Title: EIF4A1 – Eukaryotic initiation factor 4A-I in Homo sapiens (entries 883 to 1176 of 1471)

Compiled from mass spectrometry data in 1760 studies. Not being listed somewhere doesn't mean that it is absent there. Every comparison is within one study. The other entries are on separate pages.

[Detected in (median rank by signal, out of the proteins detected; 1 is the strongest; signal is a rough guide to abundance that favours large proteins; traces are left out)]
- CHME3 cells [no. 1400 of 3800 (1 study)]
- lymph node perfusate [no. 860 of 1500 (1 study)]
- infrarenal aorta [no. 1100 of 2300 (1 study)]
- myocardium [no. 1200 of 2800 (1 study)]
- muscle-tendon tissue [no. 1300 of 3000 (1 study)]
- cerebral cortex [no. 1800 of 5500 (5 studies, 1400 to 2900)]
- white matter [no. 1300 of 3100 (4 studies, 360 to 2400)]
- outer annulus fibrosus [no. 940 of 1500 (1 study)]
- CA1 region of hippocampus [no. 1800 of 5300 (1 study)]
- entorhinal cortex [no. 1700 of 4800 (1 study)]
- premotor cortex [no. 1500 of 3700 (1 study)]
- temporal cortex [no. 1900 of 5300 (1 study)]
- type 2 skeletal muscle fibers [no. 1200 of 1900 (1 study)]
- amniotic fluid cells [no. 1200 of 1800 (3 studies, 410 to 1200)]
- type 1 skeletal muscle fibers [no. 1200 of 1900 (1 study)]
- middle temporal gyrus [no. 1700 of 3200 (1 study)]
- perirhinal cortex [no. 2100 of 4900 (1 study)]
- hippocampus [no. 1900 of 4200 (3 studies, 1000 to 2300)]
- sensorimotor cortex [no. 1700 of 3200 (1 study)]
- dorsolateral prefrontal cortex [no. 2000 of 2800 (1 study)]
- right atrial appendage [no. 2400 of 3900 (1 study)]

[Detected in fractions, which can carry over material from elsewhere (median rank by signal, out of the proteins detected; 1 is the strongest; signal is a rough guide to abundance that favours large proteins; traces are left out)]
- HEK293F cells, cytoplasm [no. 17 of 5700 (1 study)]
- BEAS-2B cells, cytoplasm [no. 26 of 3800 (1 study)]
- HEK293F cells, cytosol [no. 27 of 2900 (1 study)]
- K562 cells, lysosomal insoluble fraction [no. 35 of 3600 (1 study)]
- KE-37 cells, centrosomes [no. 36 of 3000 (1 study)]
- BLaER1 cells, chromatin [no. 47 of 4800 (1 study)]
- T128 cells, cell surface [no. 36 of 2800 (1 study)]
- foreskin fibroblasts, cytoplasm [no. 55 of 5900 (1 study)]
- MDA-MB-231 cells, nucleus [no. 49 of 4600 (1 study)]
- IMR-90 cells, insoluble fraction [no. 65 of 7300 (1 study)]
- BEAS-2B cells, nucleus [no. 47 of 3600 (1 study)]
- MCF7 cells, cytosol [no. 23 of 810 (1 study)]
- kidney organoids, extracellular matrix [no. 51 of 3500 (1 study)]
- MIA PaCa-2 cells, soluble fraction [no. 39 of 2000 (1 study)]
- HEK293T cells, microsomes [no. 72 of 6400 (1 study)]
- MEG-01 cells, secretome [no. 44 of 2300 (1 study)]
- kidney organoids, cellular fraction [no. 59 of 4100 (1 study)]
- HIPEC cells, extracellular vesicles (Homo sapiens with Human betaherpesvirus 5) [no. 44 of 2300 (1 study)]
- 16HBE14o- cells, microvesicles [no. 57 of 3800 (1 study)]
- fetal cortex cerebroids, soluble ECM fraction [no. 49 of 2800 (1 study)]
- H1299 cells, nuclear inclusions [no. 55 of 3300 (1 study)]
- Expi293F cells, extracellular vesicles [no. 52 of 2900 (1 study)]
- U2OS cells, SDS-insoluble fraction [no. 33 of 1000 (1 study)]
- HIPEC cells, extracellular vesicles [no. 51 of 2200 (1 study)]
- naive pluripotent stem cells, chromatin [no. 82 of 5600 (1 study)]
- RT4 cells, amyloid fraction [no. 46 of 1300 (1 study)]
- HEK293T cells, FUS droplets [no. 63 of 2400 (1 study)]
- primary NK cells, extracellular vesicles [no. 54 of 1700 (1 study)]
- RKO cells, culture medium [no. 62 of 2200 (1 study)]
- fetal cortex cerebroids, insoluble extracellular matrix fraction [no. 68 of 2500 (1 study)]
- MIA PaCa-2 cells, membranes [no. 65 of 2300 (1 study)]
- MHCC97L cells, extracellular vesicles [no. 52 of 1500 (1 study)]
- virions (Zaire ebolavirus with Homo sapiens) [no. 82 of 3300 (1 study)]
- LAPC-4 cells, extracellular vesicles [no. 110 of 5600 (1 study)]
- brain microvascular endothelial cells, culture medium [no. 61 of 1700 (1 study)]
- MDA-MB-231 cells, cytosol [no. 98 of 4200 (1 study)]
- MDA-MB-231 cells, sheddome supernatant [no. 69 of 2100 (1 study)]
- HEK293T cells, culture medium [no. 62 of 1600 (1 study)]
- KG-1a cells, SMA-resistant membranes [no. 82 of 2700 (1 study)]
- HEK293F cells, sucrose cushion pellet [no. 73 of 2000 (1 study)]
- KM12L4a cells, culture medium [no. 86 of 2700 (1 study)]
- Huh7 cells, culture medium [no. 62 of 1400 (1 study)]
- trophectoderm stem cells, extracellular vesicles [no. 79 of 2300 (1 study)]
- HUVEC, culture medium [no. 94 of 3100 (1 study)]
- LNCaP cells, extracellular vesicles [no. 100 of 3800 (1 study)]
- endothelial cells, soluble fraction [no. 39 of 530 (1 study)]
- HEK293 cells, soluble fraction [no. 110 of 4300 (1 study)]
- JEG-3 cells, extracellular vesicles (Homo sapiens with Zika virus) [no. 70 of 1600 (1 study)]
- IMR-90 cells, soluble fraction [no. 150 of 7100 (1 study)]
- 16HBE14o- cells, microvesicles (Homo sapiens with Mycobacteroides abscessus) [no. 120 of 4500 (1 study)]
- MOLM-14 cells, extracellular vesicles [no. 97 of 2800 (1 study)]
- HPDE cells, culture medium [no. 82 of 2000 (1 study)]
- subventricular zone, extracellular matrix [no. 49 of 700 (1 study)]
- MDA-MB-231 cells, culture medium [no. 98 of 2700 (3 studies, 88 to 300)]
- HUVEC, extracellular matrix deposit [no. 78 of 1700 (1 study)]
- U937 cells, culture medium [no. 87 of 2100 (1 study)]
- THP-1 cells, culture medium [no. 85 of 2000 (1 study)]
- Jurkat cells, nucleus [no. 85 of 1900 (1 study)]
- C91/PL cells, virions (Homo sapiens with Human T-lymphotropic virus 1) [no. 89 of 2100 (1 study)]
- AC16 cells, extracellular vesicles [no. 88 of 2000 (1 study)]
- MDA-MB-468 cells, culture medium [no. 97 of 2400 (1 study)]
- MDA-MB-231 cells, membranes [no. 130 of 4300 (1 study)]
- SHEP21N cells, membranes [no. 120 of 3200 (1 study)]
- virions (Human betaherpesvirus 5 with Homo sapiens) [no. 98 of 2300 (2 studies, 73 to 120)]
- rhabdomyosarcoma cells, membranes [no. 140 of 4500 (1 study)]
- HEK293F cells, microsomes [no. 120 of 3500 (1 study)]
- PNT2 cells, membranes [no. 120 of 3000 (1 study)]
- umbilical vein endothelial cells, mitochondria (Homo sapiens with Acinetobacter baumannii) [no. 110 of 2600 (1 study)]
- MIHA cells, extracellular vesicles [no. 91 of 1800 (1 study)]
- breast cancer bone metastatic cells, Dact1 condensates [no. 71 of 1100 (1 study)]
- COLO 205 cells, extracellular vesicles [no. 100 of 2100 (1 study)]
- H69AR cells, membranes [no. 63 of 830 (1 study)]
- MOLM-13 cells, mitochondria [no. 100 of 2100 (1 study)]
- fetal cortex cerebroids, cellular CHAPS-soluble fraction [no. 120 of 2700 (1 study)]
- HEK293T cells, lysosomes [no. 120 of 2700 (1 study)]
- HCT116 cells, culture medium [no. 110 of 2400 (2 studies, 100 to 120)]
- NCCIT cells, membranes [no. 130 of 3400 (1 study)]
- HT-29 cells, extracellular vesicles [no. 110 of 2300 (1 study)]
- apoptotic bodies, extracellular vesicles [no. 110 of 2200 (1 study)]
- iPSC-derived cortical neurons, insoluble fraction [no. 130 of 3200 (1 study)]
- PC-3 cells, extracellular vesicles [no. 110 of 2300 (2 studies, 45 to 180)]
- HUVEC, extracellular vesicles (Homo sapiens with Zika virus) [no. 62 of 660 (1 study)]
- COLO 205 cells, culture medium [no. 120 of 2200 (1 study)]
- Jurkat cells, extracellular vesicles [no. 140 of 3100 (2 studies, 59 to 210)]
- activated naive B cells, cytoplasm [no. 58 of 560 (1 study)]
- SH-SY5Y cells, plasma membrane [no. 170 of 4600 (1 study)]
- BJ fibroblasts, protein aggregates [no. 97 of 1500 (1 study)]
- KBM-7 cells, chromatin [no. 140 of 3200 (1 study)]
- HD-MB03 cells, nucleus [no. 120 of 2200 (1 study)]
- PC-3 cells, membranes [no. 170 of 4600 (1 study)]
- brain microvascular endothelial cells, extracellular vesicles [no. 100 of 1500 (3 studies, 95 to 150)]
- HCT116 cells, nucleus [no. 140 of 3100 (4 studies, 120 to 740)]
- RL95-2 cells, extracellular vesicles [no. 98 of 1400 (1 study)]
- SW480 cells, extracellular vesicles [no. 100 of 1600 (2 studies, 65 to 140)]
- SUIT-2 cells, culture medium [no. 110 of 1900 (1 study)]
- NGP cells, plasma membrane [no. 200 of 5500 (1 study)]
- HEK293 cells, cytosol [no. 130 of 2200 (2 studies, 19 to 230)]
- SiHa cells, cytoplasm [no. 130 of 2200 (1 study)]
- H1703 cells, culture medium [no. 90 of 1100 (1 study)]
- JEG-3 cells, extracellular vesicles [no. 110 of 1600 (1 study)]
- CD4+ T cells, extracellular vesicles [no. 88 of 1000 (1 study)]
- LoVo cells, culture medium [no. 130 of 2100 (1 study)]
- prostate cancer cells, culture medium [no. 170 of 3600 (2 studies, 160 to 170)]
- A549 cells, nucleus [no. 110 of 1500 (1 study)]
- frontal cortex, extracellular matrix [no. 84 of 900 (1 study)]
- NCI-H358 cells in decellularized lung scaffold, extracellular matrix extract (Homo sapiens with Rattus norvegicus) [no. 150 of 3000 (1 study)]
- HCA2 fibroblasts, cytosol [no. 49 of 300 (1 study)]
- SH-SY5Y cells, extracellular neuromelanin-like granules [no. 120 of 1900 (1 study)]
- LoVo cells, extracellular vesicles [no. 130 of 2000 (1 study)]
- pancreatic stellate cells, culture medium [no. 130 of 2100 (1 study)]
- HCT116 cells, cytoplasm [no. 160 of 3000 (2 studies, 78 to 250)]
- umbilical vein endothelial cells, mitochondria [no. 160 of 2900 (1 study)]
- engineered vascular tissue, ECM-enriched extract (guanidine) [no. 270 of 7800 (1 study)]
- HT-29 cells, culture medium [no. 140 of 2200 (1 study)]
- A3.01 cells, extracellular vesicles [no. 84 of 770 (1 study)]
- keratinocytes, integrin adhesion complexes [no. 120 of 1500 (1 study)]
- PANC-1 cells, culture medium [no. 140 of 2200 (2 studies, 100 to 180)]
- breast cancer cell lines, culture medium [no. 120 of 1500 (1 study)]
- K562 cells, extracellular vesicles [no. 130 of 1700 (2 studies, 120 to 140)]
- MIA PaCa-2 cells, culture medium [no. 160 of 2600 (2 studies, 110 to 210)]
- brain microvascular endothelial cells, extracellular vesicles (Homo sapiens with Escherichia coli) [no. 110 of 1200 (1 study)]
- H2228 cells, culture medium [no. 120 of 1300 (1 study)]
- K562 cells, lysosomes [no. 200 of 3700 (1 study)]
- HL-60 cells, SMA-resistant membranes [no. 120 of 1400 (1 study)]
- pancreatic cancer cell lines, cell surface [no. 200 of 3600 (1 study)]
- SK-BR-3 cells, membranes [no. 170 of 2500 (1 study)]
- HEK293 cells, polysome fractions 9-10 [no. 180 of 2900 (1 study)]
- U2OS cells, mitochondria-enriched membranes [no. 210 of 3900 (1 study)]
- stomach, ultrafiltrate below 10 kDa [no. 140 of 1700 (1 study)]
- HCT116 cells, membranes [no. 210 of 3800 (1 study)]
- HCT116 cells, extracellular vesicles [no. 120 of 1200 (2 studies, 81 to 160)]
- SU-DHL-5 cells, chromatin [no. 200 of 3400 (1 study)]
- breast fibroblasts, extracellular vesicles [no. 150 of 1900 (1 study)]
- MHCCLM3 cells, extracellular vesicles [no. 130 of 1500 (1 study)]
- coronary artery endothelial cells, nucleus [no. 120 of 1200 (1 study)]
- fibroblasts, cytosol (Homo sapiens with Murine respirovirus) [no. 270 of 5900 (1 study)]
- HPDE6-C7 cells, cell-derived extracellular matrix [no. 85 of 570 (1 study)]
- HEK293 cells, nucleoplasm [no. 220 of 3700 (2 studies, 54 to 380)]
- C-33 A cells, cytoplasm [no. 170 of 2300 (1 study)]
- H522 cells, culture medium [no. 130 of 1300 (1 study)]
- OE21 cells, culture medium [no. 130 of 1200 (1 study)]
- iPSC-derived motor neurons, synaptosomes [no. 210 of 3300 (1 study)]
- pancreatic cancer cell lines, nucleus [no. 200 of 2800 (1 study)]
- fibroblasts, cytosol [no. 290 of 6100 (1 study)]
- HCC4018 cells, culture medium [no. 140 of 1500 (1 study)]
- HEK293 cells, culture medium [no. 160 of 1900 (2 studies, 150 to 180)]
- MDA-MB-231 cells, extracellular vesicles [no. 160 of 1800 (6 studies, 72 to 360)]
- Caco-2 cells, extracellular vesicles [no. 150 of 1700 (1 study)]
- Huh7 cells, cytoplasm [no. 290 of 5700 (1 study)]
- iPSC-derived cardiomyocytes, culture medium [no. 150 of 1500 (1 study)]
- Ewing sarcoma xenograft tumors, plasma membrane (Homo sapiens with Mus musculus) [no. 160 of 1800 (1 study)]
- MT-2 cells, culture medium (Homo sapiens with human T-lymphotropic virus 1) [no. 110 of 830 (1 study)]
- H1975 cells, culture medium [no. 120 of 920 (2 studies, 64 to 170)]
- pancreatic ductal adenocarcinoma cells, secretome [no. 220 of 3100 (1 study)]
- U2OS cells, mitochondrial membranes [no. 230 of 3600 (1 study)]
- MCF-7 cells, extracellular vesicles [no. 180 of 2000 (4 studies, 32 to 290)]
- HEK293 cells, extracellular vesicles [no. 110 of 770 (1 study)]
- DiFi cells, extracellular nanoparticles [no. 140 of 1300 (1 study)]
- fibroblasts, mitochondria-enriched membranes [no. 220 of 3100 (1 study)]
- HEK293F cells, nucleus [no. 280 of 5100 (1 study)]
- K562 cells, NP-40-soluble fraction [no. 290 of 5400 (1 study)]
- HepaRG cells, culture medium [no. 100 of 640 (1 study)]
- placenta, culture medium [no. 76 of 360 (1 study)]
- HBEC3-KT cells, culture medium [no. 85 of 460 (1 study)]
- iPSC-derived cardiac fibroblast matrix, decellularized extracellular matrix [no. 300 of 5700 (1 study)]
- glioblastoma cells, culture medium [no. 190 of 2300 (2 studies, 180 to 200)]
- HBEC34-KT cells, culture medium [no. 150 of 1400 (1 study)]
- NBL-S cells, plasma membrane [no. 280 of 4800 (1 study)]
- CD138+ myeloma plasma cells, cell surface [no. 92 of 510 (1 study)]
- natural killer cells, extracellular vesicles [no. 110 of 700 (1 study)]
- A431 cells, culture medium [no. 140 of 1100 (1 study)]
- L363 cells, cell surface [no. 220 of 3000 (1 study)]
- glioblastoma cells, mitochondria-associated membranes [no. 360 of 7500 (1 study)]
- MDA-MB-231 cells, exosomes [no. 95 of 530 (1 study)]
- neuroblastoma xenograft, plasma membrane [no. 270 of 4300 (1 study)]
- HEK293 cells, polysome fractions 11-20 [no. 200 of 2300 (1 study)]
- engineered vascular tissue, soluble extract [no. 380 of 8100 (1 study)]
- SK-MEL-147 cells, extracellular vesicles [no. 93 of 500 (1 study)]
- MRC-5 cells, extracellular vesicles [no. 120 of 830 (1 study)]
- fibroblasts, culture medium [no. 150 of 1300 (1 study)]
- LS1034 cells, culture medium [no. 320 of 5700 (1 study)]
- myoblasts, membranes [no. 230 of 3000 (1 study)]
- SW480 cells, culture medium [no. 260 of 3700 (2 studies, 100 to 410)]
- skin, cellular extract [no. 170 of 1500 (1 study)]
- bronchial epithelial cells, mucus [no. 270 of 4000 (1 study)]
- adipose-derived mesenchymal stromal cells, culture medium [no. 270 of 3700 (2 studies, 250 to 280)]
- neutrophils, cytosol [no. 170 of 1500 (1 study)]
- HNSCC cell lines, culture medium [no. 240 of 3000 (1 study)]
- retina, extracellular vesicles [no. 160 of 1300 (1 study)]
- HS-5 cells, culture medium [no. 200 of 1900 (1 study)]
- keratinocytes, culture medium [no. 180 of 1600 (1 study)]
- SW1573 cells, culture medium [no. 140 of 970 (1 study)]
- HAP1 cells, mitochondria [no. 240 of 2700 (1 study)]
- 786-O cells, extracellular vesicles [no. 120 of 690 (1 study)]
- NB-EBC1 cells, plasma membrane [no. 330 of 5000 (1 study)]
- vascular smooth muscle cells, extracellular vesicles [no. 220 of 2300 (2 studies, 190 to 260)]
- HPDE H6c7 cells, culture medium [no. 100 of 510 (1 study)]
- nasal epithelial cells, mucus [no. 300 of 4000 (1 study)]
- AMO-1 cells, cell surface [no. 240 of 2600 (3 studies, 100 to 660)]
- EBV B lymphoblastoid cells, cell surface [no. 250 of 2700 (1 study)]
- NCI-H2081 cells, culture medium [no. 180 of 1400 (1 study)]
- RS4;11 cells, cell surface [no. 250 of 2600 (1 study)]
- brain microvessels, microvessels [no. 190 of 1600 (1 study)]
- cardiac progenitor cells, extracellular vesicles [no. 150 of 960 (2 studies, 94 to 210)]
- HEK293T cells, polyG inclusions [no. 110 of 520 (1 study)]
- HEK293 cells, exported nanoparticle-condensate complexes [no. 240 of 2500 (1 study)]
- A549 cells, culture medium [no. 260 of 2900 (2 studies, 160 to 370)]
- HEK293T cells, extracellular vesicles [no. 240 of 2300 (4 studies, 200 to 250)]
- fibroblasts, organelles (Homo sapiens with Murine respirovirus) [no. 410 of 6700 (1 study)]
- 16HBE14o- cells, extracellular vesicles [no. 140 of 830 (1 study)]
- pancreatic stellate cells, cell surface [no. 210 of 1800 (1 study)]
- retinal pigment epithelium, mitochondria-enriched fraction [no. 330 of 4100 (1 study)]
- induced pluripotent stem cells, mitochondria-enriched membranes [no. 300 of 3300 (1 study)]
- MRC-5 cells, membranes [no. 220 of 1800 (2 studies, 160 to 290)]
- HCC4006 cells, culture medium [no. 150 of 850 (1 study)]
- BxPC-3 cells, culture medium [no. 270 of 2600 (1 study)]
- regulatory T cells, extracellular vesicles [no. 150 of 840 (1 study)]
- monocyte-derived macrophages, culture medium [no. 160 of 930 (1 study)]
- SK-OV-3 cells, extracellular vesicles [no. 180 of 1200 (1 study)]
- BV-173 cells, cell surface [no. 270 of 2500 (1 study)]
- placental mesenchymal stromal cells, extracellular vesicles [no. 160 of 880 (1 study)]
- breast, extracellular matrix [no. 120 of 540 (1 study)]
- RPE1 cells, DNA-protein cross-links [no. 260 of 2200 (1 study)]
- blood plasma, extracellular vesicles [no. 170 of 930 (3 studies, 100 to 720)]
- PANC-1 cells, extracellular vesicles [no. 280 of 2500 (1 study)]
- HaCaT cells, culture medium [no. 190 of 1100 (1 study)]
- trophectoderm stem cells, cell surface [no. 180 of 1000 (1 study)]
- H1650 cells, culture medium [no. 150 of 730 (1 study)]
- cerebral cortex, sarkosyl-insoluble fraction [no. 240 of 1800 (1 study)]
- induced pluripotent stem cells, culture medium [no. 230 of 1600 (1 study)]
- HepG2 cells, culture medium [no. 190 of 1100 (1 study)]
- BxPC-3 cells, extracellular vesicles (Homo sapiens with Rattus norvegicus) [no. 180 of 960 (1 study)]
- HEK293T cells, mitoribosomes [no. 140 of 580 (1 study)]
- MT-2 cells, extracellular vesicles (Homo sapiens with human T-lymphotropic virus 1) [no. 140 of 570 (1 study)]
- HEK293 cells, Sarkosyl-soluble fraction [no. 340 of 3300 (1 study)]
- fibroblasts, organelles [no. 480 of 6700 (1 study)]
- dental pulp stem cells, culture medium [no. 280 of 2300 (1 study)]
- pancreatic cancer cell lines, culture medium [no. 320 of 2900 (2 studies, 300 to 340)]
- breast adipose tissue, extracellular vesicles [no. 280 of 2300 (1 study)]
- MDA-MB-231 cells, perchloric acid-soluble fraction [no. 140 of 540 (1 study)]
- A549 cells, early endosomes (Homo sapiens with Influenza A virus) [no. 520 of 7400 (1 study)]
- kidney tubulointerstitium, extracellular matrix-enriched fraction [no. 240 of 1500 (1 study)]
- bronchoalveolar lavage fluid, depleted of abundant proteins [no. 250 of 1700 (1 study)]
- IMR-90 cells, lysosomes [no. 220 of 1300 (1 study)]
- U2OS cells, nucleus [no. 300 of 2300 (2 studies, 230 to 360)]
- NALM-6 cells, SMA-resistant membranes [no. 150 of 580 (1 study)]
- T cells, extracellular vesicles [no. 150 of 560 (1 study)]
- IMR-5 cells, plasma membrane [no. 420 of 4500 (1 study)]
- A549 cells, late endosomes (Homo sapiens with Influenza A virus) [no. 530 of 7200 (1 study)]
- AsPC-1 cells, culture medium [no. 230 of 1300 (1 study)]
- U2OS cells, microtubule-enriched residue [no. 340 of 2800 (1 study)]
- MDA-MB-231 cells, mitochondria [no. 290 of 2100 (1 study)]
- amniotic fluid, extracellular vesicles [no. 410 of 4100 (2 studies, 330 to 490)]
- cerebral cortex, synaptoneurosomes [no. 470 of 5400 (1 study)]
- Jurkat cells, SMA-resistant membranes [no. 250 of 1500 (1 study)]
- Caco-2 cells, culture medium [no. 290 of 2100 (2 studies, 190 to 400)]
- hTERT-RPE1 cells, culture medium [no. 150 of 540 (1 study)]
- ARH-77 cells, cell surface [no. 320 of 2500 (1 study)]
- THP-1 macrophages, culture medium [no. 220 of 1100 (2 studies, 170 to 260)]
- HCT116 cells, mitochondria [no. 340 of 2700 (1 study)]
- NLF cells, plasma membrane [no. 430 of 4300 (1 study)]
- KU812 cells, RNA-binding proteome [no. 250 of 1400 (1 study)]
- SK-N-BE(2)-C cells, plasma membrane [no. 460 of 4900 (1 study)]
- plasma cells, cell surface [no. 390 of 3500 (1 study)]
- trophectoderm stem cells, nanovesicles [no. 300 of 2100 (1 study)]
- ARPE-19 cells, extracellular vesicles [no. 280 of 1700 (1 study)]
- CD8+ T cells, extracellular vesicles [no. 160 of 580 (1 study)]
- spinal cord, synaptoneurosomes [no. 520 of 5500 (1 study)]
- HL-60 cells, nucleus [no. 280 of 1600 (2 studies, 120 to 440)]
- HAP1 cells, nucleus [no. 350 of 2400 (1 study)]
- lung cancer cell lines, culture medium [no. 460 of 4100 (1 study)]
- ascites, extracellular vesicles [no. 290 of 1600 (2 studies, 260 to 320)]
- foreskin fibroblasts, nucleus [no. 480 of 4500 (1 study)]